## (E3-independent) E2 ubiquitin-conjugating enzyme (UBE2O) in Homo sapiens [Q9C0C9] (entries 1 to 298 of 895)

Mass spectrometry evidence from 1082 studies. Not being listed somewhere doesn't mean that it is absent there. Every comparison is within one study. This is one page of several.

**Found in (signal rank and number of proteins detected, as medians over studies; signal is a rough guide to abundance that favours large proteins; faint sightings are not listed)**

- bone marrow reticulocytes: no. 93 of 1700 (1 study)
- reticulocytes: no. 92 of 1200 (1 study)
- skull bone marrow: no. 190 of 4300 (1 study)
- vertebra bone marrow: no. 220 of 5400 (1 study)
- CHP-212 cells: no. 170 of 1900 (1 study)
- pelvis bone marrow: no. 300 of 5500 (1 study)
- HFFF2 cells (Homo sapiens with Human betaherpesvirus 5): no. 370 of 6800 (1 study)
- blood: no. 200 of 2000 (2 studies, 170 to 240)
- MEL202 R625G-DEG cells: no. 420 of 7900 (1 study)
- iPSC-derived neuronal cells: no. 510 of 7600 (1 study)
- HCCLM3 cells: no. 460 of 5800 (1 study)
- OCI-Ly1 cells: no. 560 of 7900 (1 study)
- A549 cells (Homo sapiens with Simian adenovirus Y25 with Severe acute respiratory syndrome coronavirus 2): no. 500 of 6400 (1 study)
- GSC456 glioblastoma stem cells: no. 530 of 7000 (1 study)
- LM2 cells: no. 560 of 7400 (1 study)
- JJN-3 cells: no. 640 of 8400 (1 study)
- renal proximal tubular epithelial cells (Homo sapiens with BK polyomavirus): no. 600 of 7500 (1 study)
- red blood cells: no. 170 of 550 (7 studies, 120 to 290)
- renal proximal tubular epithelial cells: no. 620 of 7500 (1 study)
- fibroblasts (Homo sapiens with human cytomegalovirus): no. 580 of 6600 (1 study)
- urothelial cells: no. 640 of 7500 (1 study)
- urothelial cells (Homo sapiens with BK polyomavirus): no. 650 of 7500 (1 study)
- KBM-7 cells: no. 680 of 7500 (1 study)
- pelvis: no. 600 of 5400 (1 study)
- platelets: no. 460 of 3100 (7 studies, 320 to 940)
- NB1 cells: no. 750 of 8300 (2 studies, 530 to 980)
- cervical squamous cell carcinoma cells: no. 680 of 6300 (1 study)
- NALM-6 cells: no. 770 of 8100 (1 study)
- MDA-MB-231-LM2 cells: no. 640 of 5600 (1 study)
- blood platelets: no. 440 of 2600 (4 studies, 270 to 950)
- choroid plexus organoids: no. 700 of 6300 (1 study)
- premotor cortex: no. 550 of 3700 (1 study)
- MOLT-4 cells: no. 680 of 5600 (2 studies, 590 to 770)
- K029A cells: no. 760 of 6600 (1 study)
- embryoid bodies: no. 810 of 7200 (1 study)
- perirhinal cortex: no. 680 of 4900 (1 study)
- CA1 region of hippocampus: no. 720 of 5300 (1 study)
- TEX cells: no. 810 of 6800 (1 study)
- iPSC-derived neural cells: no. 910 of 8300 (1 study)
- MAST109 cells: no. 940 of 8700 (1 study)
- 293T cells (Homo sapiens with Severe acute respiratory syndrome coronavirus 2): no. 880 of 7600 (1 study)
- NCI-H929 cells: no. 940 of 8500 (1 study)
- prefrontal cortex: no. 740 of 5100 (2 studies, 640 to 850)
- D283 Med cells: no. 1000 of 9600 (1 study)
- A673 cells: no. 810 of 5900 (2 studies, 580 to 1000)
- A549-hACE2 cells (Homo sapiens with Severe acute respiratory syndrome coronavirus 2): no. 890 of 6700 (1 study)
- 1321N1 cells: no. 1100 of 11000 (1 study)
- vertebra: no. 820 of 5700 (1 study)
- JeKo-1 cells: no. 810 of 5500 (1 study)
- RC-K8 cells: no. 970 of 7800 (1 study)
- myocardium: no. 850 of 6000 (1 study)
- cortical organoids: no. 780 of 4900 (4 studies, 750 to 1800)
- MCF7 and T47D cells: no. 960 of 7400 (1 study)
- embryonic stem cells: no. 950 of 7200 (5 studies, 600 to 1500)
- entorhinal cortex: no. 780 of 4800 (1 study)
- Mast97 cells: no. 1100 of 8700 (1 study)
- skull: no. 740 of 4200 (2 studies, 710 to 760)
- A549-hACE2 cells: no. 930 of 6700 (1 study)
- PC-3 cells: no. 870 of 5800 (8 studies, middle half 660 to 1200)
- hepatic progenitor cells: no. 670 of 3400 (1 study)
- cancer cell lines: no. 980 of 6900 (2 studies, 890 to 1100)
- 1BR3-hTERT cells: no. 1000 of 7400 (1 study)
- HFFF-TERT fibroblasts: no. 980 of 6900 (2 studies, 700 to 1300)
- cultured breast cell line: no. 990 of 6900 (1 study)
- HFFF-TERT fibroblasts (Homo sapiens with Vaccinia virus): no. 1000 of 6900 (2 studies, 760 to 1200)
- HFFF2 cells: no. 990 of 6700 (1 study)
- T-ALL cells: no. 1000 of 7500 (1 study)
- osteosarcoma cells: no. 1000 of 7100 (1 study)
- GP2d cells: no. 960 of 6200 (1 study)
- iPSC-derived retinal pigment epithelium: no. 1100 of 7600 (1 study)
- 92-1 cells: no. 670 of 2900 (1 study)
- testis: no. 940 of 5700 (1 study)
- oocytes: no. 540 of 1900 (1 study)
- KCNR cells: no. 1200 of 8700 (1 study)
- blood serum: no. 450 of 1300 (1 study)
- LS180 cells: no. 1300 of 11000 (1 study)
- GAMG cells: no. 1000 of 7000 (2 studies, 960 to 1100)
- HFFF-TERT fibroblasts (Homo sapiens with Human betaherpesvirus 5): no. 1000 of 7000 (2 studies, 310 to 1800)
- Ewing sarcoma cells: no. 1100 of 7300 (1 study)
- placenta barrier model: no. 1100 of 7000 (1 study)
- Kasumi-1 cells: no. 840 of 4500 (3 studies, 670 to 1100)
- A549-ACE2 cells (Homo sapiens with Severe acute respiratory syndrome coronavirus 2): no. 950 of 5700 (3 studies, 910 to 1900)
- head and neck squamous cell carcinoma tumor: no. 1200 of 9200 (1 study)
- T2 cells: no. 880 of 4700 (1 study)
- ovarian clear cell carcinoma cells: no. 1000 of 6100 (1 study)
- NT2-D1 cells: no. 900 of 4800 (1 study)
- NT2 cells: no. 1000 of 6100 (2 studies, 910 to 1200)
- retinal pigment epithelium: no. 1100 of 7100 (1 study)
- dorsolateral prefrontal cortex: no. 710 of 2800 (1 study)
- Flp-In 293 cells: no. 1200 of 7700 (1 study)
- induced pluripotent stem cells: no. 1100 of 7000 (20 studies, middle half 800 to 1400)
- PC-3 and PC-3M cells: no. 690 of 2600 (1 study)
- MDA-MB-468 cells: no. 1000 of 5600 (5 studies, 490 to 1600)
- SNU-C5 cells (Homo sapiens with Escherichia coli): no. 1300 of 9100 (1 study)
- SNU-C5 cells: no. 1200 of 8000 (1 study)
- A549-ACE2 cells: no. 1000 of 5700 (3 studies, 930 to 1800)
- thrombus: no. 580 of 1800 (2 studies, 350 to 800)
- OECM-1 cells: no. 1100 of 6700 (1 study)
- HCT116 cells: no. 1000 of 5300 (33 studies, middle half 760 to 1200)
- giant cell tumor of bone cells: no. 1200 of 7000 (1 study)
- Ewing sarcoma xenograft tumors (Homo sapiens with Mus musculus): no. 1000 of 5600 (1 study)
- cerebral thrombus: no. 330 of 530 (1 study)
- hippocampus: no. 940 of 4200 (3 studies, 780 to 1200)
- induced neurons: no. 1100 of 5900 (5 studies, 940 to 1700)
- SK-MEL-28 cells: no. 1500 of 11000 (1 study)
- HEK293T cells: no. 1100 of 5400 (44 studies, middle half 910 to 1500)
- KMS-34 cells: no. 1000 of 4700 (1 study)
- H9 embryonic stem cells: no. 1000 of 4600 (1 study)
- HT-29 cells: no. 1300 of 7500 (5 studies, 830 to 3500)
- SK-N-BE(2) cells (Homo sapiens with Human alphaherpesvirus 3): no. 1100 of 5600 (1 study)
- iPSC-derived neurons: no. 1200 of 6800 (6 studies, 920 to 2200)
- Hs 578T cells: no. 1100 of 5500 (1 study)
- SH-SY5Y cells: no. 1300 of 7100 (15 studies, middle half 850 to 1500)
- A-498 cells: no. 1100 of 5300 (2 studies, 800 to 1400)
- germinal vesicle oocytes: no. 1200 of 6000 (1 study)
- C3A cells: no. 920 of 3400 (1 study)
- MKL-1 cells (Homo sapiens with Merkel cell polyomavirus): no. 990 of 3900 (1 study)
- RPMI-8226 cells: no. 1200 of 6200 (2 studies, 1000 to 1400)
- naive pluripotent stem cells: no. 1000 of 4300 (1 study)
- stem cell-derived cerebral organoids: no. 1200 of 5600 (1 study)
- SK-HEP-1 cells: no. 960 of 3600 (1 study)
- HAP1 cells: no. 1300 of 7000 (12 studies, middle half 840 to 1600)
- frontal cortex: no. 1000 of 3900 (4 studies, 580 to 1100)
- hippocampal graft (Homo sapiens with Mus musculus): no. 1400 of 7600 (1 study)
- 293T cells: no. 1200 of 5400 (2 studies, 870 to 1500)
- neuroblastoma cells: no. 1000 of 3800 (1 study)
- hepatocyte-like cells: no. 940 of 3300 (1 study)
- pluripotent stem cell-derived neurons: no. 1000 of 4100 (1 study)
- lymphoma cell lines: no. 1600 of 9100 (1 study)
- BT-549 cells: no. 1400 of 7000 (3 studies, 1400 to 2800)
- tumor interstitial fluid: no. 780 of 2200 (1 study)
- MM6 cells: no. 1300 of 5900 (1 study)
- cerebral cortex: no. 1200 of 5500 (5 studies, 910 to 1400)
- SK-N-BE(2) cells: no. 1300 of 6600 (2 studies, 1200 to 1500)
- SK-BR-3 cells: no. 1200 of 5600 (3 studies, 420 to 1700)
- THP-1 macrophages (Homo sapiens with Vaccinia virus): no. 1400 of 7200 (1 study)
- HEK293 Flp-In cells: no. 1500 of 8400 (1 study)
- hESC-derived organoids: no. 1400 of 7200 (1 study)
- SU-DIPGXIII cells: no. 860 of 2600 (1 study)
- MRC-5 cells (Homo sapiens with Simian adenovirus Y25 with Severe acute respiratory syndrome coronavirus 2): no. 1300 of 5900 (1 study)
- LUHMES cells: no. 1200 of 4700 (2 studies, 880 to 1500)
- SaOS-2 cells: no. 1300 of 5400 (2 studies, 680 to 1800)
- Mono-Mac-6 cells: no. 1300 of 6000 (1 study)
- pluripotent stem cells: no. 1300 of 5600 (1 study)
- U251 cells: no. 1300 of 5400 (3 studies, 1100 to 1300)
- sperm: no. 1200 of 5000 (3 studies, 930 to 3400)
- low-grade serous ovarian cancer cells: no. 1000 of 3400 (1 study)
- KG-1 cells: no. 1400 of 6000 (1 study)
- HaCaT cells: no. 1600 of 8400 (3 studies, 1400 to 1900)
- osteoblasts: no. 1500 of 7100 (1 study)
- KYSE-270 cells: no. 1600 of 8300 (1 study)
- HEK293 cells: no. 1300 of 5700 (50 studies, middle half 980 to 1800)
- telencephalic organoids: no. 1400 of 5900 (1 study)
- hTERT RPE-1 cells: no. 1500 of 7100 (3 studies, 970 to 1800)
- A549 cells (Homo sapiens with Influenza B virus): no. 1300 of 5300 (1 study)
- SNU-423 cells: no. 1400 of 6600 (1 study)
- UPMD2 cells: no. 1000 of 3200 (1 study)
- VL-17A cells: no. 1400 of 6100 (1 study)
- HaCaT cells (Homo sapiens with Human alphaherpesvirus 1): no. 1400 of 5800 (1 study)
- lentoid bodies: no. 1700 of 8700 (1 study)
- OVCAR-8 cells: no. 1400 of 6000 (3 studies, 1000 to 2900)
- KG-1a cells: no. 1400 of 6000 (1 study)
- kidney tubular epithelial cells: no. 1700 of 9200 (1 study)
- CD34+ hematopoietic stem/progenitor cells: no. 1500 of 7000 (1 study)
- NLF cells: no. 1100 of 3600 (1 study)
- COR-L24 cells: no. 1700 of 8500 (1 study)
- LNCaP AI cells: no. 1500 of 6700 (1 study)
- HBEC3-KT cells: no. 1300 of 4600 (1 study)
- H1299 cells: no. 1600 of 7300 (3 studies, 1300 to 2700)
- NCI-H1568 cells: no. 1600 of 7200 (1 study)
- 2-cell embryo: no. 1400 of 6100 (1 study)
- QBI-293 cells: no. 1500 of 7000 (1 study)
- pancreatic neuroendocrine neoplasm: no. 1500 of 7000 (1 study)
- peripheral blood mononuclear cells: no. 1400 of 6100 (4 studies, 1200 to 2600)
- A549 cells (Homo sapiens with Severe acute respiratory syndrome coronavirus 2): no. 1200 of 4100 (4 studies, 220 to 1900)
- imBMEP-A cells: no. 1100 of 3500 (1 study)
- MIA PaCa-2 cells: no. 1500 of 6100 (8 studies, middle half 1000 to 2400)
- Huh7 cells: no. 1600 of 7400 (8 studies, middle half 1400 to 2600)
- cultured cancer cells: no. 1700 of 8300 (1 study)
- HEL cells: no. 1400 of 5500 (1 study)
- HFFF-TERT fibroblasts (Homo sapiens with human cytomegalovirus): no. 1400 of 5800 (1 study)
- SD-1 cells: no. 1400 of 5700 (1 study)
- iPSC-derived cardioids: no. 1300 of 4600 (1 study)
- ALL-SIL cells: no. 1100 of 3300 (1 study)
- BJ-5ta cells: no. 1500 of 6400 (1 study)
- Jurkat cells: no. 1500 of 5900 (18 studies, middle half 1300 to 1800)
- medulloblastoma: no. 1700 of 7700 (2 studies, 1100 to 2200)
- OVCAR-3 cells: no. 1800 of 8700 (2 studies, 990 to 2600)
- melanoma: no. 1700 of 7400 (2 studies, 1500 to 1800)
- Huh7 cells (Homo sapiens with MERS coronavirus): no. 1600 of 6900 (1 study)
- neural stem cell spheroids: no. 990 of 2600 (1 study)
- PL-21 cells: no. 1500 of 5700 (1 study)
- H4 cells: no. 1400 of 5100 (1 study)
- Panc 10.05 cells: no. 1400 of 5500 (1 study)
- OV81.2 cells: no. 1700 of 7200 (1 study)
- T-REx-293 cells: no. 1700 of 7100 (2 studies, 880 to 2400)
- SiHa cells: no. 740 of 1400 (1 study)
- HMy2.C1R cells: no. 1700 of 7700 (1 study)
- SUP-T1 cells: no. 1100 of 3100 (1 study)
- ME-1 cells: no. 1500 of 5800 (1 study)
- 2102Ep cells: no. 1100 of 3200 (1 study)
- bladder cancer cell lines: no. 1400 of 4900 (1 study)
- occipital cortex: no. 1200 of 3800 (1 study)
- mesangial cells: no. 1600 of 6800 (1 study)
- brain organoids (Homo sapiens with Oropouche virus): no. 1400 of 5200 (1 study)
- MelJuSo cells: no. 1600 of 6700 (1 study)
- white matter: no. 1200 of 3600 (3 studies, 670 to 2000)
- LOUCY cells: no. 1200 of 3600 (1 study)
- prostate cancer organoids: no. 1700 of 7100 (1 study)
- LS1034 cells: no. 1800 of 7900 (1 study)
- SET-2 cells: no. 1500 of 5900 (1 study)
- meninges: no. 1100 of 3100 (1 study)
- colon organoids: no. 1500 of 5400 (2 studies, 1200 to 1800)
- BT-474 cells: no. 1500 of 5800 (4 studies, 980 to 2800)
- lung: no. 1500 of 5800 (5 studies, 1100 to 3500)
- OCI-AML2 cells: no. 1500 of 5200 (2 studies, 1300 to 1600)
- anterior lens capsule: no. 1500 of 5500 (1 study)
- cerebral organoids: no. 1600 of 6100 (7 studies, 1100 to 3800)
- U-87 MG cells: no. 1800 of 7400 (3 studies, 1500 to 3300)
- OCI-AML5 cells: no. 1600 of 5900 (1 study)
- SIG-M5 cells: no. 1600 of 5800 (1 study)
- iPS cells: no. 1200 of 3400 (5 studies, 900 to 1300)
- LNCaP cells: no. 1600 of 6000 (7 studies, 820 to 2300)
- UMRC-2 cells: no. 1000 of 2400 (1 study)
- HUVEC-CS cells: no. 1600 of 5900 (1 study)
- U2OS cells: no. 1500 of 5000 (19 studies, middle half 1000 to 1700)
- LPS141 cells: no. 1700 of 6600 (1 study)
- HL-60 cells: no. 1500 of 5500 (4 studies, 850 to 2100)
- CCRF-CEM cells: no. 1300 of 3600 (1 study)
- Ramos cells: no. 1400 of 4500 (5 studies, 600 to 1600)
- patient-derived glioblastoma cells: no. 1300 of 4100 (1 study)
- Huh7 cells (Homo sapiens with SARS coronavirus): no. 1700 of 6500 (1 study)
- iPSC-derived cortical neurons: no. 1500 of 5500 (2 studies, 490 to 2600)
- OPM-2 cells: no. 1900 of 8100 (1 study)
- pleura: no. 1600 of 5500 (1 study)
- SW1990 cells: no. 1800 of 7000 (1 study)
- trophectoderm-like cells: no. 2000 of 8600 (1 study)
- MCF7-TR cells: no. 1200 of 3100 (1 study)
- P12-ICHIKAWA cells: no. 1200 of 3300 (1 study)
- U937 cells: no. 1600 of 5400 (6 studies, 630 to 1800)
- MNT-1 cells: no. 1600 of 5800 (2 studies, 840 to 2400)
- Ishikawa cells: no. 1600 of 5400 (2 studies, 1400 to 1800)
- MOLT-16 cells: no. 1200 of 3400 (1 study)
- U1 cells (Homo sapiens with Human immunodeficiency virus 1): no. 1700 of 6400 (1 study)
- bone marrow mesenchymal stem cells: no. 1600 of 5500 (2 studies, 1300 to 1900)
- bone marrow plasma cells: no. 1500 of 4900 (2 studies, 930 to 2100)
- LN-229 cells: no. 1100 of 2900 (1 study)
- SCaBER cells: no. 1600 of 5400 (1 study)
- iPSC-derived astrocytes (Homo sapiens with JC polyomavirus): no. 1900 of 7600 (1 study)
- HEL92.1.7 cells: no. 1600 of 5800 (1 study)
- TT cells: no. 1900 of 8100 (1 study)
- Expi293F cells: no. 1300 of 3400 (1 study)
- 451Lu cells: no. 1400 of 4000 (1 study)
- UT-7 cells: no. 1700 of 5900 (1 study)
- Huh1 cells: no. 1700 of 5900 (2 studies, 660 to 2700)
- mammary epithelial and breast cancer cell lines: no. 1400 of 4300 (1 study)
- ChiPS4 cells: no. 1400 of 3900 (1 study)
- colorectal cancer organoids: no. 1700 of 6300 (2 studies)
- MD55A3 cells: no. 1900 of 7700 (1 study)
- colon cancer cells: no. 1700 of 6100 (1 study)
- neural progenitor cells: no. 1800 of 6500 (4 studies, 1500 to 2200)
- MCF-7 cells: no. 1500 of 4800 (28 studies, middle half 1000 to 2100)
- PEER cells: no. 1300 of 3400 (1 study)
- LN-18 cells: no. 1000 of 2300 (1 study)
- parietal cortex: no. 1300 of 3700 (1 study)
- WPMY-1 cells: no. 1200 of 3100 (1 study)
- HSB-2 cells: no. 1300 of 3300 (1 study)
- infected red blood cells (Plasmodium falciparum with Homo sapiens): no. 960 of 1900 (1 study)
- PSN1 cells: no. 2100 of 8900 (1 study)
- foreskin fibroblasts: no. 1900 of 7200 (1 study)
- BE(2)-C cells: no. 1600 of 5400 (2 studies, 740 to 2500)
- NIH:OVCAR-3 cells: no. 1600 of 4900 (1 study)
- SEM cells: no. 2000 of 8100 (1 study)
- OCI-AML3 cells: no. 1500 of 4300 (3 studies, 950 to 2000)
- temporal lobe: no. 1400 of 3800 (1 study)
- RS4;11 cells: no. 1700 of 5800 (1 study)
- glioma stem cells: no. 1900 of 7000 (3 studies, 1100 to 2400)
- A549 cells (Homo sapiens with Influenza A virus): no. 1900 of 7100 (4 studies, 1200 to 2200)
- fibroblasts (Homo sapiens with Murine respirovirus): no. 1900 of 7300 (1 study)
- K562 cells: no. 1800 of 6100 (21 studies, middle half 1100 to 2100)
- midbrain organoids: no. 1500 of 4400 (2 studies, 1300 to 1700)
- A549 cells: no. 1800 of 6500 (24 studies, middle half 1400 to 2100)
- mesenchymal stem cells: no. 1900 of 6900 (2 studies, 1600 to 2100)
- transplanted colon organoids: no. 1500 of 4700 (1 study)
- lymph node perfusate: no. 870 of 1500 (1 study)
- MOLM-13 cells: no. 1700 of 5800 (3 studies, 1300 to 2100)
- SW620 cells: no. 1900 of 6700 (4 studies, 1300 to 3000)
- NCI-H660 cells: no. 2200 of 9500 (1 study)
- lymphoblastoid cells: no. 1400 of 3600 (2 studies, 1300 to 1500)
- SCC61 cells: no. 1300 of 3300 (1 study)
- iPSC-derived myoblasts: no. 1700 of 5700 (1 study)
- Huh7 xenograft tumor (Homo sapiens with Mus musculus): no. 1500 of 4400 (1 study)
- SW48 cells: no. 1300 of 3400 (1 study)
- AC16 cells (Homo sapiens with Severe acute respiratory syndrome coronavirus 2): no. 1500 of 4400 (1 study)
- Caki-2 cells: no. 1300 of 3300 (1 study)
- LS174T cells: no. 1600 of 4700 (2 studies, 1200 to 2000)
- motor cortex: no. 1300 of 3000 (1 study)
- temporal cortex: no. 1600 of 4800 (2 studies)